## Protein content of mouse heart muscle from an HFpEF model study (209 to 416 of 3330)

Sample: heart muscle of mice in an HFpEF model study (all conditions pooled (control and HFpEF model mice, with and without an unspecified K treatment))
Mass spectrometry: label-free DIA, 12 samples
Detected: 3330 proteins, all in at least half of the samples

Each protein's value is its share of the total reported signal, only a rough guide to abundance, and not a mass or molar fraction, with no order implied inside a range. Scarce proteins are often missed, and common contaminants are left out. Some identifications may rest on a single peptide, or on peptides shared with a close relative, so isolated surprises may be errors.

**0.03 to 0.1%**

| gene | protein name |
| --- | --- |
| Acss1 | Acetyl-coenzyme A synthetase 2-like, mitochondrial |
| Acyp2 | Acylphosphatase-2 |
| Ahsg | Alpha-2-HS-glycoprotein |
| Ak2 | Adenylate kinase 2, mitochondrial |
| Aldh6a1 | Methylmalonate-semialdehyde/malonate-semialdehyde dehydrogenase [acylating], mitochondrial |
| Anxa6 | Annexin A6 |
| Atp5mj | ATP synthase F(0) complex subunit j, mitochondrial |
| Atp5pb | ATP synthase peripheral stalk subunit b, mitochondrial |
| Auh | Methylglutaconyl-CoA hydratase, mitochondrial |
| Bag3 | BAG family molecular chaperone regulator 3 |
| Bcat2 | Branched-chain-amino-acid aminotransferase, mitochondrial |
| Cavin1 | Caveolae-associated protein 1 |
| Cfl1 | Cofilin-1 |
| Chchd2 | Coiled-coil-helix-coiled-coil-helix domain-containing protein 2 |
| Cox20 | Cytochrome c oxidase assembly protein COX20, mitochondrial |
| Cox6a2 | Cytochrome c oxidase subunit 6A2, mitochondrial |
| Cpt1b | Carnitine O-palmitoyltransferase 1, muscle isoform |
| Crip2 | Cysteine-rich protein 2 |
| Cryab | Alpha-crystallin B chain |
| Ctsd | Cathepsin D |
| Dbt | Lipoamide acyltransferase component of branched-chain alpha-keto acid dehydrogenase complex, mitochondrial |
| Eef1d | Elongation factor 1-delta |
| Fam162a | Protein FAM162A |
| Glrx5 | Glutaredoxin-related protein 5, mitochondrial |
| Gpi | Glucose-6-phosphate isomerase |
| Gpx4 | Phospholipid hydroperoxide glutathione peroxidase GPX4 |
| Grhpr | Glyoxylate reductase/hydroxypyruvate reductase |
| Gstm1 | Glutathione S-transferase Mu 1 |
| Gsto1 | Glutathione S-transferase omega-1 |
| Gstp1 | Glutathione S-transferase P 1 |
| H2bc7/H2bc14/H2bc3/… | Histone H2B type 1-F/J/L |
| Hnrnpa2b1 | Heterogeneous nuclear ribonucleoproteins A2/B1 |
| Hrc | Histidine rich calcium binding protein |
| Hsd17b10 | 3-hydroxyacyl-CoA dehydrogenase type-2 |
| Hsdl2 | Hydroxysteroid dehydrogenase-like protein 2 |
| Idh3b | Isocitrate dehydrogenase |
| Lgals1 | Galectin-1 |
| Ly6c1 | Lymphocyte antigen 6C1 |
| Mccc2 | Methylcrotonoyl-CoA carboxylase beta chain, mitochondrial |
| Mug1 | Murinoglobulin-1 |
| Myom1 | Myomesin-1 |
| Ndufa1 | NADH dehydrogenase [ubiquinone] 1 alpha subcomplex subunit 1 |
| Ndufa3 | NADH dehydrogenase [ubiquinone] 1 alpha subcomplex subunit 3 |
| Ndufb4 | NADH dehydrogenase [ubiquinone] 1 beta subcomplex subunit 4 |
| Ndufb7 | NADH dehydrogenase [ubiquinone] 1 beta subcomplex subunit 7 |
| Ndufs2 | NADH dehydrogenase [ubiquinone] iron-sulfur protein 2, mitochondrial |
| Ndufs7 | NADH dehydrogenase [ubiquinone] iron-sulfur protein 7, mitochondrial |
| Nebl | Nebulette |
| Nipsnap2 | Protein NipSnap homolog 2 |
| Pcca | Propionyl-CoA carboxylase alpha chain, mitochondrial |
| Pdhx | Pyruvate dehydrogenase protein X component, mitochondrial |
| Pfkm | ATP-dependent 6-phosphofructokinase, muscle type |
| Pfn1 | Profilin-1 |
| Pgls | 6-phosphogluconolactonase |
| Pgm1 | Phosphoglucomutase-1 |
| Phb1 | Prohibitin 1 |
| Ppif | Peptidyl-prolyl cis-trans isomerase F, mitochondrial |
| Pygm | Glycogen phosphorylase, muscle form |
| Pzp | Pregnancy zone protein |
| Rplp2 | Large ribosomal subunit protein P2 |
| Rps28 | Small ribosomal subunit protein eS28 |
| Selenbp1 | Methanethiol oxidase |
| Serpina3k | Serine protease inhibitor A3K |
| Sorbs2 | Sorbin and SH3 domain-containing protein 2 |
| Suclg2 | Succinate--CoA ligase [GDP-forming] subunit beta, mitochondrial |
| Tf | Serotransferrin |
| Timm8a1 | Mitochondrial import inner membrane translocase subunit Tim8 A |
| Trim72 | Tripartite motif-containing protein 72 |
| Tuba4a | Tubulin alpha-4A chain |
| Tubb2a | Tubulin beta-2A chain |
| Ube2n | Ubiquitin-conjugating enzyme E2 N |
| Vcl | Vinculin |
| Vcp | Transitional endoplasmic reticulum ATPase |

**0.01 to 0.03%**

| symbol | description |
| --- | --- |
| Actb/Actg1 | Actin, cytoplasmic 1 |
| Actn2 | Alpha-actinin-2 |
| Adss1 | Adenylosuccinate synthetase isozyme 1 |
| Ak3 | GTP:AMP phosphotransferase AK3, mitochondrial |
| Aldh2 | Aldehyde dehydrogenase, mitochondrial |
| Aldh5a1 | Succinate-semialdehyde dehydrogenase, mitochondrial |
| Anxa2 | Annexin A2 |
| Apoa2 | Apolipoprotein A-II |
| Apoa4 | Apolipoprotein A-IV |
| Apoh | Beta-2-glycoprotein 1 |
| Apool | MICOS complex subunit Mic27 |
| Aqp1 | Aquaporin-1 |
| Atox1 | Copper transport protein ATOX1 |
| Atp1a2 | Sodium/potassium-transporting ATPase subunit alpha-2 |
| Bcl2l13 | Bcl-2-like protein 13 |
| Bdh1 | D-beta-hydroxybutyrate dehydrogenase, mitochondrial |
| C1qbp | Complement component 1 Q subcomponent-binding protein, mitochondrial |
| Ca1 | Carbonic anhydrase 1 |
| Ca2 | Carbonic anhydrase 2 |
| Calr | Calreticulin |
| Capns1 | Calpain small subunit 1 |
| Casq2 | Calsequestrin-2 |
| Cat | Catalase |
| Cav1 | Caveolin-1 |
| Cavin2 | Caveolae-associated protein 2 |
| Cavin4 | Caveolae-associated protein 4 |
| Cdh2 | Cadherin-2 |
| Ces1c | Carboxylesterase 1C |
| Cfl2 | Cofilin-2 |
| Ckb | Creatine kinase B-type |
| Clybl | Citramalyl-CoA lyase, mitochondrial |
| Coq3 | Ubiquinone biosynthesis O-methyltransferase, mitochondrial |
| Cox17 | Cytochrome c oxidase copper chaperone |
| Crat | Carnitine O-acetyltransferase |
| Ctsb | Cathepsin B |
| Cyb5b | Cytochrome b5 type B |
| Dhrs4 | Dehydrogenase/reductase SDR family member 4 |
| Dpysl2 | Dihydropyrimidinase-related protein 2 |
| Eci2 | Enoyl-CoA delta isomerase 2 |
| Eef2 | Elongation factor 2 |
| Ehd2 | EH domain-containing protein 2 |
| Eif4h | Eukaryotic translation initiation factor 4H |
| Endog | Endonuclease G, mitochondrial |
| Esd | S-formylglutathione hydrolase |
| Ethe1 | Persulfide dioxygenase ETHE1, mitochondrial |
| Fbp2 | Fructose-1,6-bisphosphatase isozyme 2 |
| Fga | Fibrinogen alpha chain |
| Fhl2 | Four and a half LIM domains protein 2 |
| Fis1 | Mitochondrial fission 1 protein |
| Fkbp3 | Peptidyl-prolyl cis-trans isomerase FKBP3 |
| Flnc | Filamin-C |
| Fundc2 | FUN14 domain-containing protein 2 |
| Gcdh | Glutaryl-CoA dehydrogenase, mitochondrial |
| Gfm1 | Elongation factor G, mitochondrial |
| Glrx | Glutaredoxin-1 |
| Gpc1 | Glypican-1 |
| Gpd1 | Glycerol-3-phosphate dehydrogenase [NAD(+)], cytoplasmic |
| Grpel1 | GrpE protein homolog 1, mitochondrial |
| Gstm2 | Glutathione S-transferase Mu 2 |
| H1-0 | Histone H1.0 |
| H1-5 | Histone H1.5 |
| Hmgb1 | High mobility group protein B1 |
| Hnrnpd | Heterogeneous nuclear ribonucleoprotein D0 |
| Hpx | Hemopexin |
| Hsd17b8 | (3R)-3-hydroxyacyl-CoA dehydrogenase |
| Hspa1b/Hspa1a | Heat shock 70 kDa protein 1B |
| Hspb2 | Heat shock protein beta-2 |
| Hspb7 | Heat shock protein beta-7 |
| Hspb8 | Heat shock protein beta-8 |
| Idh3g | Isocitrate dehydrogenase [NAD] subunit gamma 1, mitochondrial |
| Ighg1 | Ig gamma-1 chain C region, membrane-bound form |
| Isca2 | Iron-sulfur cluster assembly 2 homolog, mitochondrial |
| Isoc2a | Isochorismatase domain-containing protein 2A |
| Itgb1 | Integrin beta-1 |
| Jph2 | Junctophilin-2 |
| Kgd4 | Alpha-ketoglutarate dehydrogenase component 4 |
| Kng1 | Kininogen-1 |
| Kyat3 | Kynurenine--oxoglutarate transaminase 3 |
| Letm1 | Mitochondrial proton/calcium exchanger protein |
| Map4 | Microtubule-associated protein 4 |
| Mccc1 | Methylcrotonoyl-CoA carboxylase subunit alpha, mitochondrial |
| Mdp1 | Magnesium-dependent phosphatase 1 |
| Mgst3 | Glutathione S-transferase 3, mitochondrial |
| Mmut | Methylmalonyl-CoA mutase, mitochondrial |
| Mpi | Mannose-6-phosphate isomerase |
| Mrpl12 | Large ribosomal subunit protein bL12m |
| Msra | Mitochondrial peptide methionine sulfoxide reductase |
| Msrb2 | Methionine-R-sulfoxide reductase B2, mitochondrial |
| Mtch2 | Mitochondrial carrier homolog 2 |
| Naca | Nascent polypeptide-associated complex subunit alpha, muscle-specific form |
| Naxe | NAD(P)H-hydrate epimerase |
| Ndufa9 | NADH dehydrogenase [ubiquinone] 1 alpha subcomplex subunit 9, mitochondrial |
| Ndufb2 | NADH dehydrogenase [ubiquinone] 1 beta subcomplex subunit 2, mitochondrial |
| Nfu1 | NFU1 iron-sulfur cluster scaffold homolog, mitochondrial |
| Ociad1 | OCIA domain-containing protein 1 |
| Ogdhl | oxoglutarate dehydrogenase (succinyl-transferring) |
| Pcbp1 | Poly(rC)-binding protein 1 |
| Pccb | Propionyl-CoA carboxylase beta chain, mitochondrial |
| Pdia3 | Protein disulfide-isomerase A3 |
| Phb2 | Prohibitin-2 |
| Pkp2 | Plakophilin-2 |
| Plin3 | Perilipin-3 |
| Plin4 | Perilipin-4 |
| Ppa2 | Inorganic pyrophosphatase 2, mitochondrial |
| Ppp2cb | Serine/threonine-protein phosphatase 2A catalytic subunit beta isoform |
| Psma7 | Proteasome subunit alpha type-7 |
| Pygb | Glycogen phosphorylase, brain form |
| Rac1 | Ras-related C3 botulinum toxin substrate 1 |
| Rps17 | Small ribosomal subunit protein eS17 |
| Rps21 | Small ribosomal subunit protein eS21 |
| Rps25 | Small ribosomal subunit protein eS25 |
| Rps3 | Small ribosomal subunit protein uS3 |
| Rps5 | Small ribosomal subunit protein uS7 |
| Rpsa | Small ribosomal subunit protein uS2 |
| Rtn2 | Reticulon-2 |
| Scp2 | Sterol carrier protein 2 |
| Serpina1b | Alpha-1-antitrypsin 1-2 |
| Serpinc1 | Antithrombin-III |
| Slc25a11 | Mitochondrial 2-oxoglutarate/malate carrier protein |
| Slc25a12 | Electrogenic aspartate/glutamate antiporter SLC25A12, mitochondrial |
| Slmap | Sarcolemmal membrane-associated protein |
| Smim20 | Small integral membrane protein 20 |
| Smpx | Small muscular protein |
| Stip1 | Stress-induced-phosphoprotein 1 |
| Tagln2 | Transgelin-2 |
| Tgm2 | Protein-glutamine gamma-glutamyltransferase 2 |
| Timm8b | Mitochondrial import inner membrane translocase subunit Tim8 B |
| Tpt1 | Translationally-controlled tumor protein |
| Trap1 | Heat shock protein 75 kDa, mitochondrial |
| Trim54 | Tripartite motif-containing protein 54 |
| Uba1 | Ubiquitin-like modifier-activating enzyme 1 |
| Usp5 | Ubiquitin carboxyl-terminal hydrolase 5 |
| Vdac3 | Non-selective voltage-gated ion channel VDAC3 |
| Vim | Vimentin |
| Wdr1 | WD repeat-containing protein 1 |